**Effect of deleting gacA on the proteome of engineered Pseudomonas putida KT2440 strain 2162 [1-230 of 460]**

GacA is the response regulator of the GacS/GacA two-component system. Through Rsm small RNAs and their RNA-binding partners, this system controls biofilm formation, secretion systems and carbon storage in Pseudomonas. Here gacA was deleted from strain 2162, a KT2440 derivative engineered to couple production of the pigment indigoidine to growth on para-coumarate, and whole-cell proteomes were compared with the parent.

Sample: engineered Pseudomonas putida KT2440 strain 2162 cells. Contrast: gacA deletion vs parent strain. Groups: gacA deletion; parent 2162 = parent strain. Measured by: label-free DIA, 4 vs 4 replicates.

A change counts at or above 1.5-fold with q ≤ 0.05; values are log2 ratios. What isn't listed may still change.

Of 1735 proteins tested, 216 were higher and 244 lower in “gacA deletion” than in “parent 2162”.

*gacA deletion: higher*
PP_4888 (Methyl-accepting chemotaxis transducer, putative): +7.8, 4/4 agree, q=3e-07; PP_4863 (Branched-chain amino acid ABC transporter, ATP-binding protein): +6.1, 4/4 agree, q=6e-06; PP_3290 (Universal stress protein family): +4.2, 4/4 agree, q=8e-06; aapJ (General amino acid ABC transporter, periplasmic binding protein): +4.1, 4/4 agree, q=2e-08; PP_3234 (Heat shock protein, HSP20 family): +3.8, 4/4 agree, q=0.002; vanA (Vanillate demethylase A): +3.7, 4/4 agree, q=0.0008; PP_4836 (Copper chaperone PCu(A)C): +3.7, 4/4 agree, q=0.0002; PP_4867 (Branched-chain amino acid ABC transporter, periplasmic amino acid-binding protein): +3.6, 4/4 agree, q=5e-08; uvrC (UvrABC system protein C): +3.4, 4/4 agree, q=3e-05; PP_3289 (Acetyltransferase, GNAT family): +3.1, 4/4 agree, q=0.001; dadA2 (D-amino acid dehydrogenase 2): +2.9, 3/3 agree, q=6e-05; PP_2233 (Hydrolase, isochorismatase family): +2.9, 4/4 agree, q=2e-07; PP_4753 (N-methylproline demethylase, putative): +2.8, 4/4 agree, q=2e-05; PP_2351 (Acetyl-CoA synthetase, putative): +2.7, 4/4 agree, q=0.0002; PP_4748 (Amino acid ABC transporter, periplasmic amino acid-binding protein): +2.7, 4/4 agree, q=0.0004; hupA (DNA-binding protein HU-alpha): +2.5, 4/4 agree, q=3e-06; PP_3232 (Acetyltransferase, GNAT family): +2.4, 4/4 agree, q=3e-06; PP_4034 (N-carbamoyl-beta-alanine amidohydrolase, putative): +2.3, 4/4 agree, q=2e-08; PP_4035 (Transporter, NCS1 nucleoside transporter family): +2.3, 4/4 agree, q=0.002; PP_3602 (Ketoglutarate semialdehyde dehydrogenase): +2.3, 4/4 agree, q=3e-05; PP_4038 (Dihydroorotate dehydrogenase family protein): +2.3, 4/4 agree, q=6e-08; PP_4839 (Membrane protein, putative): +2.3, 4/4 agree, q=0.0002; fadDx (Acyl-CoA ligase): +2.3, 4/4 agree, q=3e-05; PP_0412 (Polyamine ABC transporter, periplasmic polyamine-binding protein): +2.3, 4/4 agree, q=2e-05; zwf-1 (Glucose-6-phosphate 1-dehydrogenase): +2.2, 4/4 agree, q=0.05; uhpA (DNA-binding response regulator UhpA): +2.2, 4/4 agree, q=0.002; PP_4037 (Glutamate synthase, small subunit, putative): +2.2, 4/4 agree, q=6e-08; PP_0411 (Polyamine-transporting ATPase): +2.2, 4/4 agree, q=3e-05.
PP_3814 (Polyamine ABC transporter, periplasmic polyamine-binding protein): +2.2, 4/4 agree, q=0.02; braC (Branched-chain amino acid ABC transporter, periplasmic amino acid-binding protein): +2.2, 4/4 agree, q=3e-06; pobA (4-hydroxybenzoate hydroxylase): +2.0, 4/4 agree, q=2e-08; PP_2380 (Transporter): +2.0, 4/4 agree, q=0.002; PP_3504 (DUF1652 domain-containing protein): +2.0, 4/4 agree, q=0.0002; mcpP (Methyl-accepting chemotaxis protein McpP): +2.0, 4/4 agree, q=0.0007; PP_4588 (Nitroreductase family protein): +2.0, 4/4 agree, q=0.0002; recC (RecBCD enzyme subunit RecC): +1.9, 4/4 agree, q=0.02; PP_5024 (Amino acid ABC transporter, periplasmic amino acid-binding protein): +1.9, 4/4 agree, q=9e-05; ndh (NADH dehydrogenase): +1.9, 4/4 agree, q=0.0003; bdhA (3-hydroxybutyrate dehydrogenase): +1.8, 4/4 agree, q=0.03; fadB2x (3-hydroxyacyl-CoA dehydrogenase FadB2x): +1.8, 4/4 agree, q=0.0004; PP_1742 (DUF485 domain-containing protein): +1.8, 4/4 agree, q=0.0001; PP_5144 (NRDE family protein): +1.8, 4/4 agree, q=0.02; azoR2 (FMN-dependent NADH:quinone oxidoreductase 2): +1.7, 4/4 agree, q=3e-06; PP_0985 (Cold-shock domain family protein): +1.7, 4/4 agree, q=2e-05; oprD (Porin D): +1.7, 4/4 agree, q=2e-05; PP_4399 (Glutamine synthetase, putative): +1.7, 4/4 agree, q=0.02; PP_2021 (L-alpha-hydroxyglutaric acid gamma-lactonase): +1.6, 4/4 agree, q=0.04; cioA (Ubiquinol oxidase subunit I, cyanide insensitive): +1.6, 4/4 agree, q=0.01; pcaH (Protocatechuate 3,4-dioxygenase, beta subunit): +1.6, 4/4 agree, q=6e-06; PP_3530 (S-ureidoglycine aminohydrolase): +1.6, 4/4 agree, q=0.02; flhF (Flagellar biosynthetic protein FlhF): +1.6, 4/4 agree, q=0.002; PP_2216 (Acyl-CoA dehydrogenase family protein): +1.6, 4/4 agree, q=0.005; PP_3288 (Universal stress protein family): +1.6, 4/4 agree, q=0.001; PP_0181 (TIGR02647 family protein): +1.6, 4/4 agree, q=3e-05; hemN (Coproporphyrinogen-III oxidase): +1.5, 4/4 agree, q=0.002; PP_3122 (CoA-transferase, subunit A, putative): +1.5, 4/4 agree, q=0.04.
PP_3249 (Oxidoreductase, putative): +1.5, 4/4 agree, q=0.01; pcaG (Protocatechuate 3,4-dioxygenase, alpha subunit): +1.5, 4/4 agree, q=5e-07; PP_1486 (Polyamine ABC transporter, periplasmic polyamine-binding protein): +1.5, 4/4 agree, q=0.005; PP_4030 (Enoyl-CoA hydratase/isomerase family protein): +1.4, 4/4 agree, q=4e-05; PP_1071 (Amino acid ABC transporter, periplasmic amino acid-binding protein): +1.4, 4/4 agree, q=9e-06; estB (Carboxylesterase): +1.4, 4/4 agree, q=0.003; PP_4636 (Beta-ketothiolase): +1.4, 4/4 agree, q=0.003; ftsK (DNA translocase FtsK): +1.4, 4/4 agree, q=0.02; PP_3623 (Cytochrome c family protein): +1.4, 4/4 agree, q=0.008; PP_1743 (Sodium:solute symporter family protein): +1.3, 4/4 agree, q=0.02; PP_5120 (Aldehyde dehydrogenase): +1.3, 4/4 agree, q=0.004; PP_1487 (Tellurite resistance TerB family protein): +1.3, 4/4 agree, q=0.0004; PP_1302 (GTP cyclohydrolase 1 type 2 homolog): +1.3, 4/4 agree, q=0.008; PP_5154 (Oxidoreductase, FAD-binding, putative): +1.3, 4/4 agree, q=0.003; PP_1269 (Universal stress protein family): +1.3, 4/4 agree, q=0.03; PP_4817 (MaoC domain protein): +1.3, 4/4 agree, q=0.0006; PP_3361 (Aminotransferase, class III): +1.3, 4/4 agree, q=0.04; PP_5182 (Aminotransferase, class III): +1.3, 4/4 agree, q=0.003; PP_1635 (DNA-binding response regulator): +1.2, 4/4 agree, q=4e-05; PP_2318 (Lipase, GDSL family): +1.2, 4/4 agree, q=0.005; PP_2488 (Succinic-semialdehyde dehydrogenase, putative): +1.2, 4/4 agree, q=0.0003; PP_3547 (Oxidoreductase, short chain dehydrogenase/reductase family): +1.2, 4/4 agree, q=0.03; mnmG (tRNA uridine 5-carboxymethylaminomethyl modification enzyme MnmG): +1.2, 4/4 agree, q=0.009; PP_0296 (Glycine betaine/L-proline ABC transporter, periplasmic binding protein): +1.2, 4/4 agree, q=0.0002; PP_2432 (Oxygen-insensitive NAD(P)H nitroreductase): +1.2, 4/4 agree, q=0.02; lsfA (Antioxidant protein LsfA): +1.2, 4/4 agree, q=0.007; PP_2564 (Quercetin 2,3-dioxygenase): +1.1, 4/4 agree, q=0.04; PP_4486 (Basic amino acid ABC transporter, periplasmic basic amino acid-binding protein): +1.1, 4/4 agree, q=3e-05.
PP_1358 (Heme iron utilization protein): +1.1, 4/4 agree, q=0.005; mupP (N-acetylmuramic acid 6-phosphate phosphatase): +1.1, 4/4 agree, q=5e-05; PP_2442 (UPF0502 protein PP_2442): +1.1, 4/4 agree, q=0.0004; argE (Acetylornithine deacetylase): +1.1, 4/4 agree, q=0.04; cysK (Cysteine synthase): +1.1, 4/4 agree, q=1e-05; PP_1874 (Glutathione peroxidase): +1.1, 4/4 agree, q=0.05.

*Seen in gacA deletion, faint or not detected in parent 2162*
PP_4864 (Branched-chain amino acid ABC transporter, ATP-binding protein): 4/4 replicates; PP_2264 (Sugar ABC transporter, periplasmic sugar-binding protein, putative): 4/4 replicates; PP_3762 (Response regulator): 4/4 replicates; PP_1946 (Oxidoreductase, short chain dehydrogenase/reductase family): 4/4 replicates; PP_5319 (Lipoprotein): 4/4 replicates; aapQ (General amino acid ABC transporter, permease protein): 4/4 replicates; PP_0738 (Conserved domain protein): 4/4 replicates; aapP (General amino acid ABC transporter, ATP-binding protein): 4/4 replicates; PP_2387 (SGNH/GDSL hydrolase family protein): 4/4 replicates; PP_1351 (2-dehydropantoate 2-reductase): 4/4 replicates.

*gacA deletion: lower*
PP_3095 (Chaperone-associated ATPase, putative): -5.6, 3/3 agree, q=2e-08; PP_0168 (Surface adhesion protein, putative): -5.5, 4/4 agree, q=2e-07; PP_3099 (Uricase/urate oxidase): -5.4, 2/2 agree, q=2e-07; flgL (Flagellar hook-associated protein FlgL): -5.0, 2/2 agree, q=0.0003; glgX (Glycogen operon protein GlgX homolog): -4.7, 2/2 agree, q=0.02; PP_3638 (Acyl-CoA dehydrogenase, putative): -4.4, 2/2 agree, q=0.0002; phaA (Poly(3-hydroxyalkanoate) polymerase 1): -4.3, 4/4 agree, q=0.0002; bioF (8-amino-7-oxononanoate synthase): -4.1, 3/3 agree, q=2e-05; rmlA (Glucose-1-phosphate thymidylyltransferase): -4.0, 4/4 agree, q=1e-05; PP_3093 (Type VI secretion system baseplate subunit TssK): -3.9, 2/2 agree, q=6e-05; PP_5324 (Response regulator): -3.7, 2/2 agree, q=0.01; PP_4923 (Outer membrane efflux protein): -3.6, 3/3 agree, q=0.0003; PP_5395 (N(4)-bis(aminopropyl)spermidine synthase C-terminal domain-containing protein): -3.5, 4/4 agree, q=3e-07; fliD (Flagellar hook-associated protein 2): -3.5, 4/4 agree, q=0.002; mqo2 (Probable malate:quinone oxidoreductase 2): -3.4, 2/2 agree, q=0.001; PP_0536 (Hemerythrin-like domain-containing protein): -3.4, 2/2 agree, q=0.0003; PP_0088 (Luciferase-like monooxygenase): -3.3, 4/4 agree, q=0.0003; malQ (4-alpha-glucanotransferase): -3.3, 2/2 agree, q=0.01; PP_3522 (RidA family protein): -3.3, 3/3 agree, q=0.003; PP_3108 (Rhs-related protein): -3.2, 2/2 agree, q=8e-05; PP_4704 (DUF748 domain-containing protein): -3.2, 3/3 agree, q=0.004.
PP_2129 (MOSC domain-containing protein): -3.2, 4/4 agree, q=0.002; PP_1207 (HIT domain-containing protein): -3.1, 4/4 agree, q=0.01; PP_3100 (Type VI secretion protein): -3.0, 3/3 agree, q=0.0005; asnB (Asparagine synthetase): -3.0, 2/2 agree, q=0.003; PP_3089 (Type VI secretion system effector, Hcp1 family): -3.0, 4/4 agree, q=2e-08; PP_1230 (DUF945 domain-containing protein): -3.0, 4/4 agree, q=3e-07; PP_1791 (Aldolase/synthase, putative): -3.0, 4/4 agree, q=8e-07; PP_5207 (ABC transporter, ATP-binding protein/permease protein, putative): -2.9, 4/4 agree, q=6e-05; PP_2292 (Uncharacterized protein): -2.9, 4/4 agree, q=0.0001; oprG (Outer membrane protein OprG): -2.9, 4/4 agree, q=0.003; PP_1078 (ABC transporter, ATP-binding protein, putative): -2.9, 4/4 agree, q=0.01; PP_0166 (HlyD family secretion protein): -2.8, 4/4 agree, q=0.0006; PP_2507 (Oxidoreductase, short-chain dehydrogenase/reductase family): -2.8, 4/4 agree, q=6e-06; PP_5234 (Nitrogen regulatory protein P-II): -2.8, 4/4 agree, q=0.0003; PP_0883 (Porin, putative): -2.8, 3/3 agree, q=0.04; PP_4059 (Trehalose synthase, putative): -2.8, 4/4 agree, q=0.0005; PP_3106 (Uncharacterized protein): -2.8, 4/4 agree, q=0.0004; hmgA (Homogentisate 1,2-dioxygenase): -2.7, 4/4 agree, q=0.02; ttgC (Probable efflux pump outer membrane protein TtgC): -2.7, 4/4 agree, q=3e-05; PP_3761 (Sensor histidine kinase/response regulator): -2.7, 4/4 agree, q=3e-05; PP_4448 (Helicase HerA central domain-containing protein): -2.7, 4/4 agree, q=1e-07.
PP_0868 (Glycine betaine/carnitine/choline ABC transporter, ATP-binding protein, putative): -2.6, 4/4 agree, q=9e-05; PP_0570 (Extracellular protein, putative): -2.6, 4/4 agree, q=4e-07; PP_3107 (DUF1795 domain-containing protein): -2.6, 4/4 agree, q=1e-06; metY (O-acetylhomoserine sulfhydrylase): -2.6, 4/4 agree, q=6e-06; PP_3742 (Glutathione S-transferase family protein): -2.5, 4/4 agree, q=0.001; tolC (Agglutination protein): -2.3, 4/4 agree, q=1e-07; selA (L-seryl-tRNA(Sec) selenium transferase): -2.3, 4/4 agree, q=4e-05; PP_4707 (OsmY-related protein): -2.3, 4/4 agree, q=0.0001; PP_2492 (Butanol dehydrogenase, NADH-dependent, putative): -2.2, 2/2 agree, q=0.02; xanA (Phosphomannomutase): -2.2, 4/4 agree, q=0.0007; PP_3134 (Conserved domain protein): -2.2, 2/2 agree, q=0.009; PP_0258 (LysM domain protein): -2.1, 4/4 agree, q=8e-08; PP_0215 (Response regulator): -2.1, 4/4 agree, q=0.007; csrA (Translational regulator CsrA): -2.1, 4/4 agree, q=0.02; PP_3988 (ATP-binding protein): -2.1, 4/4 agree, q=0.001; PP_3536 (Uncharacterized protein): -2.0, 4/4 agree, q=5e-07; PP_0693 (Chromosome partitioning protein ParA): -2.0, 4/4 agree, q=0.0001; PP_1908 (Peptidase, putative): -2.0, 4/4 agree, q=0.0002; PP_0596 (Beta-alanine--pyruvate transaminase): -2.0, 4/4 agree, q=0.005; PP_0870 (Glycine betaine/carnitine/choline ABC transporter, periplasmic binding protein, putative): -2.0, 4/4 agree, q=0.0003; PP_3925 (Aminoglycoside phosphotransferase domain-containing protein): -1.9, 4/4 agree, q=0.03.
PP_5206 (Membrane fusion protein): -1.9, 4/4 agree, q=8e-06; PP_4575 (Urea amidolyase-related protein): -1.8, 3/3 agree, q=0.003; PP_0167 (Toxin secretion ATP-binding protein): -1.8, 4/4 agree, q=0.005; PP_1502 (OmpA family protein): -1.8, 4/4 agree, q=0.0002; PP_5344 (Acetyltransferase, GNAT family): -1.8, 3/3 agree, q=0.02; PP_0165 (GGDEF domain protein): -1.8, 2/2 agree, q=0.002; PP_2536 (Glutathione S-transferase family protein): -1.8, 2/2 agree, q=0.0008; metR-1 (Transcriptional activator MetR): -1.7, 4/4 agree, q=0.007; hsdR (Type I restriction-modification system, R subunit): -1.7, 3/3 agree, q=0.02; wbpZ (Glycosyl transferase WbpZ): -1.6, 4/4 agree, q=0.02; PP_0086 (Dodecin flavoprotein): -1.6, 3/3 agree, q=0.02; PP_0367 (Pyrroloquinoline quinone biosynthesis protein PqqE): -1.6, 4/4 agree, q=0.0007; PP_0586 (Heavy metal translocating P-type ATPase): -1.5, 4/4 agree, q=0.0003; PP_0416 (Phosphoglycolate phosphatase): -1.5, 4/4 agree, q=0.03; PP_2309 (Terminase): -1.5, 3/3 agree, q=0.02; PP_3636 (Sulfonate ABC transporter, periplasmic sulfonate-binding protein, putative): -1.5, 3/3 agree, q=0.004; algC (Phosphomannomutase/phosphoglucomutase): -1.5, 4/4 agree, q=0.0009; oprQ (Outer membrane protein OprE3): -1.5, 4/4 agree, q=0.0001; prfC (Peptide chain release factor 3): -1.5, 4/4 agree, q=0.008; cysP (Sulfate ABC transporter, periplasmic sulfate-binding protein): -1.5, 4/4 agree, q=0.0003; eco (Ecotin): -1.5, 4/4 agree, q=4e-05.
PP_1631 (AMP nucleosidase): -1.5, 4/4 agree, q=0.02; cheB1 (Protein-glutamate methylesterase/protein-glutamine glutaminase of group 1 operon): -1.5, 4/4 agree, q=0.003; phhB (Pterin-4-alpha-carbinolamine dehydratase): -1.5, 4/4 agree, q=0.009; PP_1787 (Tetratricopeptide repeat protein): -1.5, 4/4 agree, q=0.02; PP_1087 (Outer membrane protein, OmpA family): -1.5, 4/4 agree, q=0.02; PP_3823 (Cytochrome c-type protein): -1.5, 3/3 agree, q=0.04; anr (Transcriptional regulator Anr): -1.4, 4/4 agree, q=0.0006.

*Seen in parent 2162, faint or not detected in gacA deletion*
PP_2052 (Hydrolase, haloacid dehalogenase-like family): 4/4 replicates; proC-1 (Pyrroline-5-carboxylate reductase): 4/4 replicates; PP_1661 (Dehydrogenase subunit, putative): 4/4 replicates; PP_0173 (Transcriptional factor-related protein): 4/4 replicates; PP_1246 (Conserved domain protein): 4/4 replicates; PP_3088 (ImpA N-terminal domain-containing protein): 4/4 replicates; PP_4834 (SPFH domain/Band 7 family protein): 4/4 replicates; PP_3775 (Sarcosine oxidase, putative): 4/4 replicates; PP_4364 (Anti-sigma F factor antagonist, putative): 4/4 replicates; flgK (Flagellar hook-associated protein FlgK): 4/4 replicates; PP_2006 (Protein OrfX2/OrfX3/P47 domain-containing protein): 4/4 replicates; PP_3092 (Type IV / VI secretion system DotU domain-containing protein): 4/4 replicates; PP_3091 (ImcF-like family protein): 4/4 replicates; PP_0803 (Protein secretion ABC efflux system, membrane fusion protein): 4/4 replicates; PP_1790 (Acylneuraminate cytidylyltransferase, putative): 4/4 replicates; PP_3090 (OmpA domain protein): 4/4 replicates; PP_2942 (Response regulator): 4/4 replicates; PP_3094 (Type VI secretion system lipoprotein TssJ): 4/4 replicates; PP_5174 (Efflux membrane fusion protein, RND family): 4/4 replicates; PP_1659 (Cytochrome C): 4/4 replicates; PP_3126 (Polysaccharide export protein, putative): 4/4 replicates; PP_4669 (OmpA family protein): 4/4 replicates; arcD (Arginine/ornithine antiporter): 4/4 replicates; PP_0805 (Outer membrane efflux protein): 4/4 replicates; lldD (L-lactate dehydrogenase): 4/4 replicates; PP_2944 (Histidine kinase): 4/4 replicates; PP_1998 (Cell division protein): 4/4 replicates.
PP_2875 (Uncharacterized protein): 4/4 replicates; PP_0804 (Protein secretion ABC efflux system, permease and ATP-binding protein): 4/4 replicates; motA (Flagellar motor protein MotA): 4/4 replicates; PP_2853 (Transporter): 4/4 replicates; csuC (Type 1 pili usher pathway chaperone CsuC): 4/4 replicates; PP_0574 (DNA-binding response regulator, LuxR family): 4/4 replicates; PP_4362 (HPt domain-containing protein): 4/4 replicates; gacA (DNA-binding response regulator GacA): 4/4 replicates; PP_4051 (Malto-oligosyltrehalose trehalohydrolase): 4/4 replicates; phaC (Poly(3-hydroxyalkanoate) polymerase 2): 4/4 replicates; crp (Catabolite gene activator Crp): 4/4 replicates; ampC (Beta-lactamase): 4/4 replicates.

Type VI secretion proteins from the PP_3088–PP_3108 cluster fall or go undetected in the deletion, as do flagellar components. The polyhydroxyalkanoate polymerase PhaA and the glycogen-related enzymes GlgX and MalQ also fall, in line with the Gac system's known role in storage compounds. Several amino acid and polyamine ABC transporters (the aap operon, PP_4863/PP_4864/PP_4867, PP_0411/PP_0412) rise.